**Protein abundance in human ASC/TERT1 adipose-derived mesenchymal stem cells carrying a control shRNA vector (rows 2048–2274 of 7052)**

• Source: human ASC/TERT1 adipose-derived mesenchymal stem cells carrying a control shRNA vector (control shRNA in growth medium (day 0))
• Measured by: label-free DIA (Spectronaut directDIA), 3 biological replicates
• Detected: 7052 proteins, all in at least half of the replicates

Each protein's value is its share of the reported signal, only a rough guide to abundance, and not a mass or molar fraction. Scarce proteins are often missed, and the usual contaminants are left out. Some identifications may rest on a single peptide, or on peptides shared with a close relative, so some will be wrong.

Rank	Symbol	Accession	Amount (ppm)
2048	ARF5	P84085	44
2049	TMED1	Q13445	44
2050	FBLN1	P23142	43
2051	GNL1	P36915	43
2052	RRP1	P56182	43
2053	NAA10	P41227	43
2054	NOL3	O60936	43
2055	STX12	Q86Y82	43
2056	FKBP8	Q14318	43
2057	SRBD1	Q8N5C6	43
2058	COPS6	Q7L5N1	43
2059	RER1	O15258	43
2060	ERC1	Q8IUD2	43
2061	CPSF7	Q8N684	43
2062	ARFGEF1	Q9Y6D6	43
2063	NHLRC2	Q8NBF2	43
2064	GNPDA2	Q8TDQ7	43
2065	CHMP5	Q9NZZ3	43
2066	CCDC93	Q567U6	43
2067	DHCR24	Q15392	43
2068	OPLAH	O14841	43
2069	GSK3B	P49841	43
2070	THUMPD3	Q9BV44	43
2071	PRRC2A	P48634	43
2072	TSN	Q15631	43
2073	OGA	O60502	43
2074	CPD	O75976	43
2075	SMC1A	Q14683	43
2076	BID	P55957	42
2077	MAPK14	Q16539	42
2078	BABAM2	Q9NXR7	42
2079	TGFB1I1	O43294	42
2080	RRP12	Q5JTH9	42
2081	CLPS	P04118	42
2082	GLS	O94925	42
2083	ELMO2	Q96JJ3	42
2084	SMARCC1	Q92922	42
2085	PRRX1	P54821	42
2086	DHRS7	Q9Y394	42
2087	HLA-C	P10321	42
2088	AFG3L2	Q9Y4W6	42
2089	GBP1	P32455	42
2090	PDE4DIP	Q5VU43	42
2091	FDXR	P22570	42
2092	IQCA1	Q86XH1	42
2093	PSMB1	P20618	42
2094	VPS28	Q9UK41	42
2095	SRRM1	Q8IYB3	42
2096	ASCC2	Q9H1I8	42
2097	WDR18	Q9BV38	42
2098	GVINP1	Q7Z2Y8	41
2099	WTAP	Q15007	41
2100	UFC1	Q9Y3C8	41
2101	TM9SF4	Q92544	41
2102	PDXDC1	Q6P996	41
2103	SMC3	Q9UQE7	41
2104	MYOM1	P52179	41
2105	MBOAT7	Q96N66	41
2106	ABHD12	Q8N2K0	41
2107	TRIM16	O95361	41
2108	CCN2	P29279	41
2109	APIP	Q96GX9	41
2110	BIN1	O00499	41
2111	NCEH1	Q6PIU2	41
2112	PEF1	Q9UBV8	41
2113	PNPO	Q9NVS9	41
2114	ARFIP1	P53367	41
2115	COX5A	P20674	41
2116	MIEN1	Q9BRT3	41
2117	TSFM	P43897	41
2118	FAM91A1	Q658Y4	41
2119	CLMP	Q9H6B4	41
2120	ANP32E	Q9BTT0	41
2121	DHX57	Q6P158	41
2122	ACAD9	Q9H845	41
2123	MIX23	Q4VC31	41
2124	IMP3	Q9NV31	41
2125	UFD1	Q92890	41
2126	DPP9	Q86TI2	41
2127	TCIRG1	Q13488	41
2128	TOMM40	O96008	41
2129	EXOC1	Q9NV70	41
2130	ITGB5	P18084	41
2131	THYN1	Q9P016	41
2132	HSPG2	P98160	41
2133	HSPA4L	O95757	40
2134	ARHGAP29	Q52LW3	40
2135	BAG6	P46379	40
2136	TRA2B	P62995	40
2137	CHTOP	Q9Y3Y2	40
2138	TBC1D15	Q8TC07	40
2139	GORASP2	Q9H8Y8	40
2140	ACTA1	P68133	40
2141	SNRNP27	Q8WVK2	40
2142	CHMP4A	Q9BY43	40
2143	EMC2	Q15006	40
2144	RBMS1	P29558	40
2145	RABGAP1	Q9Y3P9	40
2146	SMARCC2	Q8TAQ2	40
2147	ODR4	Q5SWX8	40
2148	UBE3A	Q05086	40
2149	DYNLT3	P51808	40
2150	TIMM10	P62072	40
2151	EVL	Q9UI08	40
2152	RAB32	Q13637	40
2153	SLC7A1	P30825	40
2154	CPOX	P36551	40
2155	HEBP1	Q9NRV9	40
2156	YLPM1	P49750	40
2157	COX6A1	P12074	40
2158	LGALS3BP	Q08380	40
2159	PDLIM3	Q53GG5	40
2160	MMS19	Q96T76	40
2161	BRIX1	Q8TDN6	40
2162	GIGYF2	Q6Y7W6	40
2163	PSMB3	P49720	40
2164	CNOT2	Q9NZN8	39
2165	HIBADH	P31937	39
2166	GOLGA4	Q13439	39
2167	SERPINB1	P30740	39
2168	RPA1	P27694	39
2169	LACTB	P83111	39
2170	MED19	A0JLT2	39
2171	NHP2	Q9NX24	39
2172	ERBIN	Q96RT1	39
2173	DNAJB11	Q9UBS4	39
2174	FTSJ3	Q8IY81	39
2175	ANKHD1	Q8IWZ3	39
2176	UBE2D1/UBE2D4	P51668	39
2177	TBL3	Q12788	39
2178	HBS1L	Q9Y450	39
2179	RRP8	O43159	39
2180	STAU1	O95793	39
2181	ARHGEF2	Q92974	39
2182	PDXP	Q96GD0	39
2183	HOOK3	Q86VS8	39
2184	PSMF1	Q92530	39
2185	FDFT1	P37268	39
2186	KDELR3	O43731	39
2187	SAMM50	Q9Y512	39
2188	SQOR	Q9Y6N5	39
2189	METTL26	Q96S19	39
2190	JTB	O76095	39
2191	GNPNAT1	Q96EK6	39
2192	DHPS	P49366	39
2193	PTRH2	Q9Y3E5	39
2194	PLAT	P00750	39
2195	KPNA4	O00629	39
2196	B4GALT1	P15291	39
2197	NUP37	Q8NFH4	39
2198	PLCD1	P51178	39
2199	ERI3	O43414	39
2200	NEDD4	P46934	39
2201	ATF1	P18846	39
2202	MRPS10	P82664	39
2203	TNFAIP8L3	Q5GJ75	38
2204	CNOT10	Q9H9A5	38
2205	DNAJC13	O75165	38
2206	UNC45A	Q9H3U1	38
2207	HIP1	O00291	38
2208	PRRC2C	Q9Y520	38
2209	DIS3	Q9Y2L1	38
2210	GIT2	Q14161	38
2211	SCAMP4	Q969E2	38
2212	DPY30	Q9C005	38
2213	DCTN5	Q9BTE1	38
2214	POLR2C	P19387	38
2215	INPPL1	O15357	38
2216	REEP5	Q00765	38
2217	NUP153	P49790	38
2218	RPS6KA3	P51812	38
2219	NFU1	Q9UMS0	38
2220	STXBP1	P61764	38
2221	GLIPR2	Q9H4G4	38
2222	MPST	P25325	38
2223	TIMP3	P35625	38
2224	BYSL	Q13895	38
2225	TIMM8A	O60220	38
2226	ZNRD2	O60232	38
2227	SYNE1	Q8NF91	38
2228	OSBPL9	Q96SU4	37
2229	COG6	Q9Y2V7	37
2230	SMAGP	Q0VAQ4	37
2231	PRPS2	P11908	37
2232	GJA1	P17302	37
2233	GPAA1	O43292	37
2234	VPS51	Q9UID3	37
2235	TRIM21	P19474	37
2236	HDHD2	Q9H0R4	37
2237	ODF2	Q5BJF6	37
2238	NDUFS2	O75306	37
2239	QNG1	Q5T6V5	37
2240	SUPT4H1	P63272	37
2241	SMARCA1	P28370	37
2242	GALE	Q14376	37
2243	PITPNA	Q00169	37
2244	MRI1	Q9BV20	37
2245	RRM1	P23921	37
2246	SNW1	Q13573	37
2247	RFC4	P35249	37
2248	OSBPL1A	Q9BXW6	37
2249	AAK1	Q2M2I8	37
2250	RRP1B	Q14684	37
2251	FBXL3	Q9UKT7	37
2252	CLPP	Q16740	37
2253	HGH1	Q9BTY7	37
2254	ALDH3B1	P43353	37
2255	ITGBL1	O95965	37
2256	TBC1D9B	Q66K14	37
2257	NPEPL1	Q8NDH3	37
2258	RTP1	P59025	37
2259	NUP35	Q8NFH5	37
2260	SH3GLB2	Q9NR46	37
2261	CIAPIN1	Q6FI81	37
2262	ZNF622	Q969S3	37
2263	PHYKPL	Q8IUZ5	37
2264	SUMF1	Q8NBK3	36
2265	NRDC	O43847	36
2266	TMEM230	Q96A57	36
2267	VPS36	Q86VN1	36
2268	GMDS	O60547	36
2269	PAK1	Q13153	36
2270	MON2	Q7Z3U7	36
2271	GCDH	Q92947	36
2272	CYP51A1	Q16850	36
2273	USP39	Q53GS9	36
2274	MYO6	Q9UM54	36